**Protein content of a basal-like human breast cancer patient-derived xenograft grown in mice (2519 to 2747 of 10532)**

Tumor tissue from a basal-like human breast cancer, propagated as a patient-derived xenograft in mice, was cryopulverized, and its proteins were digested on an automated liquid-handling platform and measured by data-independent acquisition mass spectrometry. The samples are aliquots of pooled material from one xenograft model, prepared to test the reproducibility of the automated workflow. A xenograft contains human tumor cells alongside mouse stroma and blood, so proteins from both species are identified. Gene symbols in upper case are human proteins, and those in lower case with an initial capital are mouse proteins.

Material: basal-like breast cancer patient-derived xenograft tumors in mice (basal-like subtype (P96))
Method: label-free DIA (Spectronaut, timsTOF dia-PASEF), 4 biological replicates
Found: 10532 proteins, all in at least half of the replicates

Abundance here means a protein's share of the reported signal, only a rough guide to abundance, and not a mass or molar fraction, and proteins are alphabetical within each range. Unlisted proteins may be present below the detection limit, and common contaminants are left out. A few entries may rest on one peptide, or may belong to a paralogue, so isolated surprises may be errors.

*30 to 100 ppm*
Protein AATF (AATF) from Homo sapiens
BRISC complex subunit Abraxas 2 (ABRAXAS2) from Homo sapiens
Aconitate hydratase, mitochondrial (Aco2) from Mus musculus
ATPase family gene 2 protein homolog A (AFG2A) from Homo sapiens
ATPase family gene 2 protein homolog B (AFG2B) from Homo sapiens
Protein argonaute-3 (AGO3) from Homo sapiens
Adenylate kinase isoenzyme 1 (Ak1) from Mus musculus
Succinate-semialdehyde dehydrogenase, mitochondrial (ALDH5A1) from Homo sapiens
Ankyrin repeat and SAM domain-containing protein 1A (ANKS1A) from Homo sapiens
Apolipoprotein L4 (APOL4) from Homo sapiens
Amyloid-beta precursor protein (APP) from Homo sapiens
DCC-interacting protein 13-alpha (APPL1) from Homo sapiens
RNA helicase aquarius (AQR) from Homo sapiens
Rho guanine nucleotide exchange factor 7 (ARHGEF7) from Homo sapiens
AT-rich interactive domain-containing protein 1A (ARID1A) from Homo sapiens
Damage-control phosphatase ARMT1 (ARMT1) from Homo sapiens
Ubiquitin-like-conjugating enzyme ATG3 (Atg3) from Mus musculus
V-type proton ATPase subunit F (ATP6V1F) from Homo sapiens
BAG family molecular chaperone regulator 3 (Bag3) from Mus musculus
Brain acid soluble protein 1 (Basp1) from Mus musculus
Basal cell adhesion molecule (BCAM) from Homo sapiens
Bcl-2-like protein 13 (BCL2L13) from Homo sapiens
Ribosome biogenesis protein BOP1 (BOP1) from Homo sapiens
UPF0696 protein C11orf68 (C11orf68) from Homo sapiens
F-actin-capping protein subunit alpha-2 (Capza2) from Mus musculus
Catalase (Cat) from Mus musculus
Coiled-coil and C2 domain-containing protein 1A (CC2D1A) from Homo sapiens
T-complex protein 1 subunit epsilon (Cct5) from Mus musculus
CD44 antigen (CD44) from Homo sapiens
Phosphatidate cytidylyltransferase 2 (CDS2) from Homo sapiens
Cilia- and flagella-associated protein 298 (CFAP298) from Homo sapiens
Craniofacial development protein 1 (CFDP1) from Homo sapiens
Complement factor I (Cfi) from Mus musculus
Chondroitin sulfate synthase 2 (CHPF) from Homo sapiens
CCR4-NOT transcription complex subunit 9 (CNOT9) from Homo sapiens
Conserved oligomeric Golgi complex subunit 5 (Cog5) from Mus musculus
Collagen alpha-1(XVIII) chain (Col18a1) from Mus musculus
COP9 signalosome complex subunit 7b (COPS7B) from Homo sapiens
Cytochrome c oxidase subunit 6B1 (COX6B1) from Homo sapiens
Cytochrome c oxidase subunit 7A2-like, mitochondrial (COX7A2L) from Homo sapiens
Lysosomal protective protein (CTSA) from Homo sapiens
CUE domain-containing protein 2 (CUEDC2) from Homo sapiens
Cullin-4A (CUL4A) from Homo sapiens
Cullin-5 (CUL5) from Homo sapiens
DCN1-like protein 1 (DCUN1D1) from Homo sapiens
ATP-dependent RNA helicase DDX50 (DDX50) from Homo sapiens
Density-regulated protein (DENR) from Homo sapiens
Pre-mRNA-splicing factor ATP-dependent RNA helicase DHX16 (DHX16) from Homo sapiens
Death-inducer obliterator 1 (DIDO1) from Homo sapiens
Disks large homolog 1 (DLG1) from Homo sapiens
DnaJ homolog subfamily A member 1 (Dnaja1) from Mus musculus
DnaJ homolog subfamily C member 1 (DNAJC1) from Homo sapiens
DnaJ homolog subfamily C member 13 (DNAJC13) from Homo sapiens
DnaJ homolog subfamily C member 2 (DNAJC2) from Homo sapiens
DnaJ homolog subfamily C member 7 (DNAJC7) from Homo sapiens
DNA (cytosine-5)-methyltransferase 1 (DNMT1) from Homo sapiens
Elongation factor-like GTPase 1 (EFL1) from Homo sapiens
Translation initiation factor eIF2B subunit alpha (EIF2B1) from Homo sapiens
Eukaryotic translation initiation factor 2 subunit 3, X-linked (Eif2s3x) from Mus musculus
ELMO domain-containing protein 2 (ELMOD2) from Homo sapiens
Elongator complex protein 3 (ELP3) from Homo sapiens
Endoplasmic reticulum-Golgi intermediate compartment protein 1 (ERGIC1) from Homo sapiens
Electron transfer flavoprotein subunit alpha, mitochondrial (Etfa) from Mus musculus
Envoplakin (EVPL) from Homo sapiens
Exocyst complex component 1 (EXOC1) from Homo sapiens
Exocyst complex component 3 (EXOC3) from Homo sapiens
FAS-associated factor 1 (FAF1) from Homo sapiens
Fibulin-1 (Fbln1) from Mus musculus
Fibulin-2 (FBLN2) from Homo sapiens
F-box only protein 3 (FBXO3) from Homo sapiens
F-box/WD repeat-containing protein 9 (FBXW9) from Homo sapiens
Peptidyl-prolyl cis-trans isomerase FKBP8 (FKBP8) from Homo sapiens
Formin-binding protein 4 (FNBP4) from Homo sapiens
Alpha-ketoglutarate-dependent dioxygenase FTO (FTO) from Homo sapiens
pre-rRNA 2'-O-ribose RNA methyltransferase FTSJ3 (Ftsj3) from Mus musculus
Trifunctional purine biosynthetic protein adenosine-3 (Gart) from Mus musculus
Glutamyl-tRNA(Gln) amidotransferase subunit C, mitochondrial (GATC) from Homo sapiens
1,4-alpha-glucan-branching enzyme (GBE1) from Homo sapiens
GRB10-interacting GYF protein 2 (GIGYF2) from Homo sapiens
DNA replication complex GINS protein PSF2 (GINS2) from Homo sapiens
Glutaredoxin-1 (GLRX) from Homo sapiens
GMP reductase 2 (GMPR2) from Homo sapiens
Guanine nucleotide-binding protein-like 1 (GNL1) from Homo sapiens
EKC/KEOPS complex subunit GON7 (GON7) from Homo sapiens
Glutathione S-transferase Mu 3 (GSTM3) from Homo sapiens
Transcription initiation factor IIA subunit 1 (GTF2A1) from Homo sapiens
Huntingtin-interacting protein 1-related protein (HIP1R) from Homo sapiens
3-keto-steroid reductase/17-beta-hydroxysteroid dehydrogenase 7 (HSD17B7) from Homo sapiens
Heat shock factor protein 1 (HSF1) from Homo sapiens
Hsp70-binding protein 1 (HSPBP1) from Homo sapiens
60 kDa heat shock protein, mitochondrial (Hspd1) from Mus musculus
10 kDa heat shock protein, mitochondrial (Hspe1) from Mus musculus
Iron-sulfur cluster assembly factor IBA57, mitochondrial (IBA57) from Homo sapiens
2-hydroxyacyl-CoA lyase 2 (ILVBL) from Homo sapiens
U3 small nucleolar ribonucleoprotein protein IMP3 (IMP3) from Homo sapiens
Inhibitor of carbonic anhydrase (Inhca) from Mus musculus
Integrator complex subunit 3 (INTS3) from Homo sapiens
Endoplasmic reticulum junction formation protein lunapark (LNPK) from Homo sapiens
Leucine-rich repeat-containing protein 40 (LRRC40) from Homo sapiens
Leucine-rich repeat flightless-interacting protein 1 (Lrrfip1) from Mus musculus
Leucine-rich repeat serine/threonine-protein kinase 1 (LRRK1) from Homo sapiens
Microtubule-actin cross-linking factor 1, isoforms 1/2/3/4 (Macf1) from Mus musculus
Melanoma-associated antigen D2 (MAGED2) from Homo sapiens
Microtubule-associated protein tau (MAPT) from Homo sapiens
Methylcrotonoyl-CoA carboxylase beta chain, mitochondrial (Mccc2) from Mus musculus
Mediator of RNA polymerase II transcription subunit 24 (MED24) from Homo sapiens
ER membrane protein complex subunit 5 (MMGT1) from Homo sapiens
Matrix metalloproteinase-14 (Mmp14) from Mus musculus
Large ribosomal subunit protein mL48 (MRPL48) from Homo sapiens
Small ribosomal subunit protein uS10m (MRPS10) from Homo sapiens
Small ribosomal subunit protein bS16m (MRPS16) from Homo sapiens
Small ribosomal subunit protein uS2m (MRPS2) from Homo sapiens
Myosin-binding protein C, fast-type (Mybpc2) from Mus musculus
Myelin expression factor 2 (MYEF2) from Homo sapiens
Myosin-14 (MYH14) from Homo sapiens
Nucleus accumbens-associated protein 1 (NACC1) from Homo sapiens
NADH dehydrogenase [ubiquinone] 1 alpha subcomplex subunit 6 (NDUFA6) from Homo sapiens
NADH dehydrogenase [ubiquinone] 1 alpha subcomplex subunit 6 (Ndufa6) from Mus musculus
E3 ubiquitin-protein ligase NEDD4 (Nedd4) from Mus musculus
NFATC2-interacting protein (NFATC2IP) from Homo sapiens
NF-kappa-B-repressing factor (NKRF) from Homo sapiens
Notchless protein homolog 1 (NLE1) from Homo sapiens
Nucleolar protein 11 (NOL11) from Homo sapiens
N-acetylneuraminate lyase (Npl) from Mus musculus
Nuclear receptor 2C2-associated protein (NR2C2AP) from Homo sapiens
5'(3')-deoxyribonucleotidase, cytosolic type (NT5C) from Homo sapiens
Cytosolic purine 5'-nucleotidase (NT5C2) from Homo sapiens
5'-nucleotidase domain-containing protein 2 (NT5DC2) from Homo sapiens
Endonuclease III-like protein 1 (NTHL1) from Homo sapiens
Oxidized purine nucleoside triphosphate hydrolase (NUDT1) from Homo sapiens
Nuclear pore membrane glycoprotein 210 (NUP210) from Homo sapiens
Nucleoporin Nup37 (NUP37) from Homo sapiens
Olfactomedin-like protein 3 (OLFML3) from Homo sapiens
Oxysterol-binding protein 1 (Osbp) from Mus musculus
Oxysterol-binding protein-related protein 9 (OSBPL9) from Homo sapiens
OTU domain-containing protein 4 (OTUD4) from Homo sapiens
p21-activated protein kinase-interacting protein 1 (PAK1IP1) from Homo sapiens
InaD-like protein (PATJ) from Homo sapiens
Procollagen C-endopeptidase enhancer 1 (Pcolce) from Mus musculus
Phosducin-like protein 3 (PDCL3) from Homo sapiens
[Pyruvate dehydrogenase [acetyl-transferring]]-phosphatase 1, mitochondrial (PDP1) from Homo sapiens
Glucose 1,6-bisphosphate synthase (PGM2L1) from Homo sapiens
Phosphatidylinositol 4-kinase beta (PI4KB) from Homo sapiens
5'-3' exonuclease PLD3 (PLD3) from Homo sapiens
Pleckstrin homology domain-containing family G member 3 (PLEKHG3) from Homo sapiens
Pyridoxal phosphate homeostasis protein (Plpbp) from Mus musculus
RelA-associated inhibitor (PPP1R13L) from Homo sapiens
Protein phosphatase 1 regulatory subunit 1A (PPP1R1A) from Homo sapiens
Serine/threonine-protein phosphatase 2A 65 kDa regulatory subunit A beta isoform (PPP2R1B) from Homo sapiens
Serine/threonine-protein phosphatase 4 regulatory subunit 2 (Ppp4r2) from Mus musculus
Pre-mRNA-splicing factor 38B (PRPF38B) from Homo sapiens
Prostasin (PRSS8) from Homo sapiens
26S proteasome non-ATPase regulatory subunit 9 (PSMD9) from Homo sapiens
Tyrosine-protein phosphatase non-receptor type 12 (PTPN12) from Homo sapiens
Peptidyl-tRNA hydrolase 2, mitochondrial (PTRH2) from Homo sapiens
Periodic tryptophan protein 2 homolog (PWP2) from Homo sapiens
Peroxidasin homolog (PXDN) from Homo sapiens
Ras-related protein Rab-8A (RAB8A) from Homo sapiens
Geranylgeranyl transferase type-2 subunit alpha (RABGGTA) from Homo sapiens
Ras GTPase-activating protein 1 (RASA1) from Homo sapiens
E3 ubiquitin-protein ligase RBBP6 (RBBP6) from Homo sapiens
RNA-binding protein 26 (RBM26) from Homo sapiens
RNA-binding protein 27 (RBM27) from Homo sapiens
RNA 3'-terminal phosphate cyclase-like protein (RCL1) from Homo sapiens
Reticulocalbin-3 (Rcn3) from Mus musculus
Replication factor C subunit 2 (RFC2) from Homo sapiens
Ribosome production factor 2 homolog (RPF2) from Homo sapiens
Large ribosomal subunit protein eL6 (Rpl6) from Mus musculus
Protein S100-A4 (S100a4) from Mus musculus
Protein S100-A4 (S100A4) from Homo sapiens
Sorting and assembly machinery component 50 homolog (SAMM50) from Homo sapiens
Serine--tRNA ligase, mitochondrial (SARS2) from Homo sapiens
U4/U6.U5 tri-snRNP-associated protein 1 (SART1) from Homo sapiens
Sec1 family domain-containing protein 2 (SCFD2) from Homo sapiens
Syndecan-4 (SDC4) from Homo sapiens
Protein transport protein Sec16A (Sec16a) from Mus musculus
Sentrin-specific protease 3 (SENP3) from Homo sapiens
Septin-8 (Septin8) from Mus musculus
Endophilin-B2 (SH3GLB2) from Homo sapiens
Sonic hedgehog protein (Shh) from Mus musculus
Signal-induced proliferation-associated protein 1 (SIPA1) from Homo sapiens
Superkiller complex protein 3 (SKIC3) from Homo sapiens
Kanadaptin (SLC4A1AP) from Homo sapiens
Structural maintenance of chromosomes protein 2 (SMC2) from Homo sapiens
Structural maintenance of chromosomes protein 4 (SMC4) from Homo sapiens
Synaptosomal-associated protein 23 (SNAP23) from Homo sapiens
SNARE-associated protein Snapin (Snapin) from Mus musculus
Sorting nexin-5 (SNX5) from Homo sapiens
Vinexin (SORBS3) from Homo sapiens
STAM-binding protein (STAMBP) from Homo sapiens
Serine/threonine-protein kinase 38 (STK38) from Homo sapiens
Syntaxin-12 (STX12) from Homo sapiens
Succinate--CoA ligase [ADP/GDP-forming] subunit alpha, mitochondrial (SUCLG1) from Homo sapiens
Protein SGT1 homolog (SUGT1) from Homo sapiens
Switch-associated protein 70 (Swap70) from Mus musculus
Synapse-associated protein 1 (SYAP1) from Homo sapiens
Tyrosyl-DNA phosphodiesterase 1 (TDP1) from Homo sapiens
Testis-expressed protein 10 (TEX10) from Homo sapiens
THO complex subunit 1 (THOC1) from Homo sapiens
Tubulointerstitial nephritis antigen-like (TINAGL1) from Homo sapiens
Tight junction protein 2 (TJP2) from Homo sapiens
Transmembrane emp24 domain-containing protein 3 (TMED3) from Homo sapiens
Putative divalent cation/proton antiporter TMEM165 (TMEM165) from Homo sapiens
Transmembrane protein 214 (TMEM214) from Homo sapiens
Tripartite motif-containing protein 2 (TRIM2) from Homo sapiens
E3 ubiquitin-protein ligase TRIM33 (TRIM33) from Homo sapiens
tRNA (guanine(26)-N(2))-dimethyltransferase (TRMT1) from Homo sapiens
CCA tRNA nucleotidyltransferase 1, mitochondrial (TRNT1) from Homo sapiens
Tumor susceptibility gene 101 protein (TSG101) from Homo sapiens
Twinfilin-1 (Twf1) from Mus musculus
Alpha-taxilin (TXLNA) from Homo sapiens
Thioredoxin, mitochondrial (Txn2) from Mus musculus
Thioredoxin reductase 1, cytoplasmic (TXNRD1) from Homo sapiens
Ubiquitin-conjugating enzyme E2 C (UBE2C) from Homo sapiens
Ubiquitin conjugation factor E4 A (UBE4A) from Homo sapiens
UBX domain-containing protein 1 (UBXN1) from Homo sapiens
Cytochrome b-c1 complex subunit 9 (UQCR10) from Homo sapiens
Cytochrome b-c1 complex subunit 8 (UQCRQ) from Homo sapiens
Something about silencing protein 10 (Utp3) from Mus musculus
Vinculin (Vcl) from Mus musculus
Protein virilizer homolog (VIRMA) from Homo sapiens
WW domain-containing adapter protein with coiled-coil (WAC) from Homo sapiens
Ribosome biogenesis protein WDR12 (WDR12) from Homo sapiens
ATP-dependent zinc metalloprotease YME1L1 (YME1L1) from Homo sapiens
Zinc finger protein 574 (Znf574) from Mus musculus
Cytoplasmic 60S subunit biogenesis factor ZNF622 (ZNF622) from Homo sapiens
Zinc finger protein 638 (ZNF638) from Homo sapiens
Zinc finger protein ZPR1 (ZPR1) from Homo sapiens
Zyxin (Zyx) from Mus musculus